# Homo sapiens CXCL14 – C-X-C motif chemokine 14

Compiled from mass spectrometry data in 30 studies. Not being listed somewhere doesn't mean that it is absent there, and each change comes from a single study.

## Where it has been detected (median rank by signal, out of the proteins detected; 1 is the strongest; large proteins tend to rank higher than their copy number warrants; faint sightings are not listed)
lens capsule — rank 6 of 680 (2 studies, 5 to 6)
anterior lens capsule — rank 110 of 5500 (1 study)
vitreous humor — rank 400 of 640 (1 study)
nucleus pulposus — rank 480 of 830 (1 study)
dermis — rank 710 of 1800 (2 studies, 370 to 1000)
aqueous humor — rank 690 of 1500 (2 studies, 640 to 750)
inner annulus fibrosus — rank 590 of 970 (1 study)
NP/inner annulus fibrosus — rank 670 of 990 (1 study)
thoracic aorta — rank 1800 of 6800 (1 study)
IGROV1 cells — rank 1900 of 5200 (1 study)
epidermis of skin equivalent — rank 1600 of 3700 (1 study)
kidney — rank 2200 of 6400 (1 study)
glioblastoma cells — rank 2300 of 7200 (1 study)
melanoma — rank 2300 of 4800 (1 study)
pheochromocytoma cells — rank 2200 of 3600 (1 study)
midbrain organoids — rank 3300 of 6300 (1 study)
pancreatic tumor — rank 3800 of 8200 (2 studies, 3600 to 4000)
embryoid bodies — rank 2900 of 4700 (1 study)
craniopharyngioma — rank 3200 of 5300 (1 study)
cerebral organoids — rank 3900 of 7800 (1 study)
kidney tubulointerstitium — rank 3700 of 6800 (1 study)
head and neck squamous cell carcinoma tumor — rank 5600 of 9200 (1 study)

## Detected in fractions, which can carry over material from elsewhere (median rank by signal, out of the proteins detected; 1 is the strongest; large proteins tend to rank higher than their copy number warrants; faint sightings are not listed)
keratinocytes, culture medium — rank 74 of 1200 (1 study)

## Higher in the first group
rosiglitazone vs solvent control [adipocytes differentiated in culture from stromal vascular fraction cells of human subcutaneous adipose tissue]: 6.8-fold (n=7)
day 17 of differentiation vs day 0 [human induced pluripotent stem cells differentiated into keratinocytes in culture]: quantified only in Day 17 (n=5)
passage 0 vs day 17 of differentiation [human induced pluripotent stem cells differentiated into keratinocytes in culture]: 2.4-fold (n=5)

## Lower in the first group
term vs second trimester gestation [extracellular vesicles isolated from human amniotic fluid]: quantified only in Second trimester (n=6)
large cell carcinoma vs adenocarcinoma [early-stage non-small cell lung cancer tumours]: 1.4-fold (n=22)
2 days after wounding vs 1 day after wounding [full-thickness skin biopsies from leg wounds of healthy older adults]: 1.7-fold (n=14)
7 days after wounding vs 1 day after wounding [full-thickness skin biopsies from leg wounds of healthy older adults]: 1.8-fold (n=14)
temozolomide for 3 days vs untreated [human U251 glioblastoma cells under continuous temozolomide treatment]: 2.6-fold (n=5)
temozolomide for 6 days vs untreated [human U251 glioblastoma cells under continuous temozolomide treatment]: 3-fold (n=5)